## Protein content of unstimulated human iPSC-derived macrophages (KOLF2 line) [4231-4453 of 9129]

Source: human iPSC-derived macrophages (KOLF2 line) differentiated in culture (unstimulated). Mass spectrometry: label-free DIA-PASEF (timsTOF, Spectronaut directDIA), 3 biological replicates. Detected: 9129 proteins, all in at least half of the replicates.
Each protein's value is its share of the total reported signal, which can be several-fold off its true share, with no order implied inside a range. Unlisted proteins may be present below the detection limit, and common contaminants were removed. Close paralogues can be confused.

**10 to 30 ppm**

| Symbol | Protein id | Description |
| --- | --- | --- |
| ADARB1 | P78563 | Double-stranded RNA-specific editase 1 |
| AGAP3 | Q96P47 | Arf-GAP with GTPase, ANK repeat and PH domain-containing protein 3 |
| AHNAK2 | Q8IVF2 | Protein AHNAK2 |
| ALDH3B1 | P43353 | Aldehyde dehydrogenase family 3 member B1 |
| ALG10 | Q5BKT4 | Dol-P-Glc:Glc(2)Man(9)GlcNAc(2)-PP-Dol alpha-1,2-glucosyltransferase |
| ALG3 | Q92685 | Dol-P-Man:Man(5)GlcNAc(2)-PP-Dol alpha-1,3-mannosyltransferase |
| ANTKMT | Q9BQD7 | Adenine nucleotide translocase lysine N-methyltransferase |
| AQR | O60306 | RNA helicase aquarius |
| ARHGAP15 | Q53QZ3 | Rho GTPase-activating protein 15 |
| ARHGAP30 | Q7Z6I6 | Rho GTPase-activating protein 30 |
| ARHGAP44 | Q17R89 | Rho GTPase-activating protein 44 |
| ASAP1 | Q9ULH1 | Arf-GAP with SH3 domain, ANK repeat and PH domain-containing protein 1 |
| ASCC2 | Q9H1I8 | Activating signal cointegrator 1 complex subunit 2 |
| ASF1B | Q9NVP2 | Histone chaperone ASF1B |
| ATP2B3 | Q16720 | Plasma membrane calcium-transporting ATPase 3 |
| ATP6V0A2 | Q9Y487 | V-type proton ATPase 116 kDa subunit a 2 |
| AZI2 | Q9H6S1 | 5-azacytidine-induced protein 2 |
| B3GLCT | Q6Y288 | Beta-1,3-glucosyltransferase |
| BAG3 | O95817 | BAG family molecular chaperone regulator 3 |
| BCL10 | O95999 | B-cell lymphoma/leukemia 10 |
| BNIP1 | Q12981 | Vesicle transport protein SEC20 |
| C2CD5 | Q86YS7 | C2 domain-containing protein 5 |
| CARD8 | Q9Y2G2 | Caspase recruitment domain-containing protein 8 |
| CARD9 | Q9H257 | Caspase recruitment domain-containing protein 9 |
| CBY2 | Q8NA61 | Protein chibby homolog 2 |
| CCDC12 | Q8WUD4 | Coiled-coil domain-containing protein 12 |
| CCDC28A | Q8IWP9 | Coiled-coil domain-containing protein 28A |
| CD101 | Q93033 | Immunoglobulin superfamily member 2 |
| CD33 | P20138 | Myeloid cell surface antigen CD33 |
| CD38 | P28907 | ADP-ribosyl cyclase/cyclic ADP-ribose hydrolase 1 |
| CDH13 | P55290 | Cadherin-13 |
| CDK1 | P06493 | Cyclin-dependent kinase 1 |
| CEBPD | P49716 | CCAAT/enhancer-binding protein delta |
| CERS6 | Q6ZMG9 | Ceramide synthase 6 |
| CHCHD10 | Q8WYQ3 | Coiled-coil-helix-coiled-coil-helix domain-containing protein 10, mitochondrial |
| CHCHD5 | Q9BSY4 | Coiled-coil-helix-coiled-coil-helix domain-containing protein 5 |
| CHEK2 | O96017 | Serine/threonine-protein kinase Chk2 |
| CHMP1A | Q9HD42 | Charged multivesicular body protein 1a |
| CHMP1B | Q7LBR1 | Charged multivesicular body protein 1b |
| CHN2 | P52757 | Beta-chimaerin |
| CMIP | Q8IY22 | C-Maf-inducing protein |
| CNN3 | Q15417 | Calponin-3 |
| CNPY4 | Q8N129 | Protein canopy homolog 4 |
| COMTD1 | Q86VU5 | Catechol O-methyltransferase domain-containing protein 1 |
| CPD | O75976 | Carboxypeptidase D |
| CPT1A | P50416 | Carnitine O-palmitoyltransferase 1, liver isoform |
| CSTF2T | Q9H0L4 | Cleavage stimulation factor subunit 2 tau variant |
| CYTH4 | Q9UIA0 | Cytohesin-4 |
| DAAM1 | Q9Y4D1 | Disheveled-associated activator of morphogenesis 1 |
| DAGLB | Q8NCG7 | Diacylglycerol lipase-beta |
| DCTPP1 | Q9H773 | dCTP pyrophosphatase 1 |
| DNAJB2 | P25686 | DnaJ homolog subfamily B member 2 |
| DNAJB6 | O75190 | DnaJ homolog subfamily B member 6 |
| DNAJC30 | Q96LL9 | DnaJ homolog subfamily C member 30, mitochondrial |
| DOCK5 | Q9H7D0 | Dedicator of cytokinesis protein 5 |
| DOCK6 | Q96HP0 | Dedicator of cytokinesis protein 6 |
| DOLPP1 | Q86YN1 | Dolichyldiphosphatase 1 |
| EDC3 | Q96F86 | Enhancer of mRNA-decapping protein 3 |
| EMC8 | O43402 | ER membrane protein complex subunit 8 |
| EOGT | Q5NDL2 | EGF domain-specific O-linked N-acetylglucosamine transferase |
| FAM120B | Q96EK7 | Constitutive coactivator of peroxisome proliferator-activated receptor gamma |
| FAM50A | Q14320 | Protein FAM50A |
| FAS | P25445 | Tumor necrosis factor receptor superfamily member 6 |
| FBN2 | P35556 | Fibrillin-2 |
| FBXO7 | Q9Y3I1 | F-box only protein 7 |
| FCSK | Q8N0W3 | L-fucose kinase |
| FLAD1 | Q8NFF5 | FAD synthase |
| FTO | Q9C0B1 | Alpha-ketoglutarate-dependent dioxygenase FTO |
| FTSJ1 | Q9UET6 | tRNA (cytidine(32)/guanosine(34)-2'-O)-methyltransferase |
| GALT | P07902 | Galactose-1-phosphate uridylyltransferase |
| GCC2 | Q8IWJ2 | GRIP and coiled-coil domain-containing protein 2 |
| GGACT | Q9BVM4 | Gamma-glutamylaminecyclotransferase |
| GNPNAT1 | Q96EK6 | Glucosamine 6-phosphate N-acetyltransferase |
| GPATCH8 | Q9UKJ3 | G patch domain-containing protein 8 |
| GRK3 | P35626 | G protein-coupled receptor kinase 3 |
| GSTA1/GSTA2 | P08263 | Glutathione S-transferase A1 |
| GSTCD | Q8NEC7 | Glutathione S-transferase C-terminal domain-containing protein |
| HEATR5B | Q9P2D3 | HEAT repeat-containing protein 5B |
| HELLS | Q9NRZ9 | Lymphoid-specific helicase |
| HERC2 | O95714 | E3 ubiquitin-protein ligase HERC2 |
| HINT3 | Q9NQE9 | Adenosine 5'-monophosphoramidase HINT3 |
| HMG20A | Q9NP66 | High mobility group protein 20A |
| HMGA2 | P52926 | High mobility group protein HMGI-C |
| HTATSF1 | O43719 | 17S U2 SnRNP complex component HTATSF1 |
| IK | Q13123 | Protein Red |
| IL18 | Q14116 | Interleukin-18 |
| INTS14 | Q96SY0 | Integrator complex subunit 14 |
| IQSEC1 | Q6DN90 | IQ motif and SEC7 domain-containing protein 1 |
| JAK3 | P52333 | Tyrosine-protein kinase JAK3 |
| JUND | P17535 | Transcription factor JunD |
| KDM1B | Q8NB78 | Lysine-specific histone demethylase 2 |
| KIAA0586 | Q9BVV6 | Protein TALPID3 |
| KIF16B | Q96L93 | Kinesin-like protein KIF16B |
| KIF21B | O75037 | Kinesin-like protein KIF21B |
| LEMD3 | Q9Y2U8 | Inner nuclear membrane protein Man1 |
| LIG3 | P49916 | DNA ligase 3 |
| LIMK2 | P53671 | LIM domain kinase 2 |
| LMF2 | Q9BU23 | Lipase maturation factor 2 |
| LMO7 | Q8WWI1 | LIM domain only protein 7 |
| LONP2 | Q86WA8 | Lon protease homolog 2, peroxisomal |
| LRRFIP2 | Q9Y608 | Leucine-rich repeat flightless-interacting protein 2 |
| LRRN1 | Q6UXK5 | Leucine-rich repeat neuronal protein 1 |
| LYRM9 | A8MSI8 | LYR motif-containing protein 9 |
| LYST | Q99698 | Lysosomal-trafficking regulator |
| LZIC | Q8WZA0 | Protein LZIC |
| MAIP1 | Q8WWC4 | m-AAA protease-interacting protein 1, mitochondrial |
| MAP3K2 | Q9Y2U5 | Mitogen-activated protein kinase kinase kinase 2 |
| MARK3 | P27448 | MAP/microtubule affinity-regulating kinase 3 |
| MBP | P02686 | Myelin basic protein |
| MCM3AP | O60318 | Germinal-center associated nuclear protein |
| MED1 | Q15648 | Mediator of RNA polymerase II transcription subunit 1 |
| MED24 | O75448 | Mediator of RNA polymerase II transcription subunit 24 |
| MICU2 | Q8IYU8 | Calcium uptake protein 2, mitochondrial |
| MIDEAS | Q6PJG2 | Mitotic deacetylase-associated SANT domain protein |
| MIEN1 | Q9BRT3 | Migration and invasion enhancer 1 |
| MMGT1 | Q8N4V1 | ER membrane protein complex subunit 5 |
| MRPL51 | Q4U2R6 | Large ribosomal subunit protein mL51 |
| MRPS23 | Q9Y3D9 | Small ribosomal subunit protein mS23 |
| MSI2 | Q96DH6 | RNA-binding protein Musashi homolog 2 |
| NAA10 | P41227 | N-alpha-acetyltransferase 10 |
| NACC1 | Q96RE7 | Nucleus accumbens-associated protein 1 |
| NDRG1 | Q92597 | Protein NDRG1 |
| NDUFB7 | P17568 | NADH dehydrogenase [ubiquinone] 1 beta subcomplex subunit 7 |
| NELFA | Q9H3P2 | Negative elongation factor A |
| NFKB2 | Q00653 | Nuclear factor NF-kappa-B p100 subunit |
| NISCH | Q9Y2I1 | Nischarin |
| NTMT1 | Q9BV86 | N-terminal Xaa-Pro-Lys N-methyltransferase 1 |
| OAS1 | P00973 | 2'-5'-oligoadenylate synthase 1 |
| PARVB | Q9HBI1 | Beta-parvin |
| PAXBP1 | Q9Y5B6 | PAX3- and PAX7-binding protein 1 |
| PCID2 | Q5JVF3 | PCI domain-containing protein 2 |
| PEX13 | Q92968 | Peroxisomal membrane protein PEX13 |
| PFKFB2 | O60825 | 6-phosphofructo-2-kinase/fructose-2,6-bisphosphatase 2 |
| PIH1D1 | Q9NWS0 | PIH1 domain-containing protein 1 |
| PLD4 | Q96BZ4 | 5'-3' exonuclease PLD4 |
| PLEKHA2 | Q9HB19 | Pleckstrin homology domain-containing family A member 2 |
| PLEKHF2 | Q9H8W4 | Pleckstrin homology domain-containing family F member 2 |
| PMF1 | Q6P1K2 | Polyamine-modulated factor 1 |
| POLR2H | P52434 | DNA-directed RNA polymerases I, II, and III subunit RPABC3 |
| PPP1R9B | Q96SB3 | Neurabin-2 |
| PRKACG | P22612 | cAMP-dependent protein kinase catalytic subunit gamma |
| PUM1 | Q14671 | Pumilio homolog 1 |
| PXDC1 | Q5TGL8 | PX domain-containing protein 1 |
| QRICH1 | Q2TAL8 | Transcriptional regulator QRICH1 |
| RAB4A | P20338 | Ras-related protein Rab-4A |
| RABGAP1 | Q9Y3P9 | Rab GTPase-activating protein 1 |
| RALGAPA1 | Q6GYQ0 | Ral GTPase-activating protein subunit alpha-1 |
| RALGAPB | Q86X10 | Ral GTPase-activating protein subunit beta |
| RASAL2 | Q9UJF2 | Ras GTPase-activating protein nGAP |
| RBM19 | Q9Y4C8 | Probable RNA-binding protein 19 |
| RCE1 | Q9Y256 | CAAX prenyl protease 2 |
| RECQL5 | O94762 | ATP-dependent DNA helicase Q5 |
| RETREG2 | Q8NC44 | Reticulophagy regulator 2 |
| RFC2 | P35250 | Replication factor C subunit 2 |
| RIGI | O95786 | Antiviral innate immune response receptor RIG-I |
| RINT1 | Q6NUQ1 | RAD50-interacting protein 1 |
| RNASEH2A | O75792 | Ribonuclease H2 subunit A |
| RPP30 | P78346 | Ribonuclease P protein subunit p30 |
| RUNX2 | Q13950 | Runt-related transcription factor 2 |
| RUNX3 | Q13761 | Runt-related transcription factor 3 |
| SCLY | Q96I15 | Selenocysteine lyase |
| SDF2 | Q99470 | Stromal cell-derived factor 2 |
| SEL1L | Q9UBV2 | Protein sel-1 homolog 1 |
| SF3B4 | Q15427 | Splicing factor 3B subunit 4 |
| SF3B6 | Q9Y3B4 | Splicing factor 3B subunit 6 |
| SIN3A | Q96ST3 | Paired amphipathic helix protein Sin3a |
| SLC12A2 | P55011 | Solute carrier family 12 member 2 |
| SLC25A17 | O43808 | Peroxisomal membrane protein PMP34 |
| SLC2A5 | P22732 | Solute carrier family 2, facilitated glucose transporter member 5 |
| SLC30A5 | Q8TAD4 | Proton-coupled zinc antiporter SLC30A5 |
| SLC39A10 | Q9ULF5 | Zinc transporter ZIP10 |
| SLC8B1 | Q6J4K2 | Mitochondrial sodium/calcium exchanger protein |
| SNX14 | Q9Y5W7 | Sorting nexin-14 |
| SNX30 | Q5VWJ9 | Sorting nexin-30 |
| SP100 | P23497 | Nuclear autoantigen Sp-100 |
| SPHK2 | Q9NRA0 | Sphingosine kinase 2 |
| SRP9 | P49458 | Signal recognition particle 9 kDa protein |
| SRR | Q9GZT4 | Serine racemase |
| SUPT4H1 | P63272 | Transcription elongation factor SPT4 |
| TAGLN3 | Q9UI15 | Transgelin-3 |
| TANGO6 | Q9C0B7 | Transport and Golgi organization protein 6 homolog |
| TBC1D10A | Q9BXI6 | TBC1 domain family member 10A |
| TBK1 | Q9UHD2 | Serine/threonine-protein kinase TBK1 |
| TEFM | Q96QE5 | Transcription elongation factor, mitochondrial |
| TESC | Q96BS2 | Calcineurin B homologous protein 3 |
| TFEB | P19484 | Transcription factor EB |
| TGFBR2 | P37173 | TGF-beta receptor type-2 |
| THOC5 | Q13769 | THO complex subunit 5 |
| TIMM21 | Q9BVV7 | Mitochondrial import inner membrane translocase subunit Tim21 |
| TIMM9 | Q9Y5J7 | Mitochondrial import inner membrane translocase subunit Tim9 |
| TLE3 | Q04726 | Transducin-like enhancer protein 3 |
| TLR1 | Q15399 | Toll-like receptor 1 |
| TMEM176B | Q3YBM2 | Transmembrane protein 176B |
| TMEM86A | Q8N2M4 | Lysoplasmalogenase TMEM86A |
| TRAF6 | Q9Y4K3 | TNF receptor-associated factor 6 |
| TREX1 | Q9NSU2 | Three-prime repair exonuclease 1 |
| TSC2 | P49815 | Tuberin |
| UBA5 | Q9GZZ9 | Ubiquitin-like modifier-activating enzyme 5 |
| UBE2C | O00762 | Ubiquitin-conjugating enzyme E2 C |
| UBE2L6 | O14933 | Ubiquitin/ISG15-conjugating enzyme E2 L6 |
| UBL3 | O95164 | Ubiquitin-like protein 3 |
| UBQLN2 | Q9UHD9 | Ubiquilin-2 |
| UFC1 | Q9Y3C8 | Ubiquitin-fold modifier-conjugating enzyme 1 |
| ULK3 | Q6PHR2 | Serine/threonine-protein kinase ULK3 |
| UPF3B | Q9BZI7 | Regulator of nonsense transcripts 3B |
| UQCC3 | Q6UW78 | Ubiquinol-cytochrome-c reductase complex assembly factor 3 |
| USP16 | Q9Y5T5 | Ubiquitin carboxyl-terminal hydrolase 16 |
| USP19 | O94966 | Ubiquitin carboxyl-terminal hydrolase 19 |
| UTP14A | Q9BVJ6 | U3 small nucleolar RNA-associated protein 14 homolog A |
| VAMP3 | Q15836 | Vesicle-associated membrane protein 3 |
| VASN | Q6EMK4 | Vasorin |
| VMA22 | Q96NT0 | Vacuolar ATPase assembly protein VMA22 |
| VRK3 | Q8IV63 | Serine/threonine-protein kinase VRK3 |
| WFS1 | O76024 | Wolframin |
| WWC3 | Q9ULE0 | Protein WWC3 |
| XRN1 | Q8IZH2 | 5'-3' exoribonuclease 1 |
| XYLB | O75191 | Xylulose kinase |
| YIPF2 | Q9BWQ6 | Protein YIPF2 |
| YIPF5 | Q969M3 | Protein YIPF5 |
| ZDHHC3 | Q9NYG2 | Palmitoyltransferase ZDHHC3 |
| ZFAND2B | Q8WV99 | AN1-type zinc finger protein 2B |
| ZFR | Q96KR1 | Zinc finger RNA-binding protein |
| ZNF462 | Q96JM2 | Zinc finger protein 462 |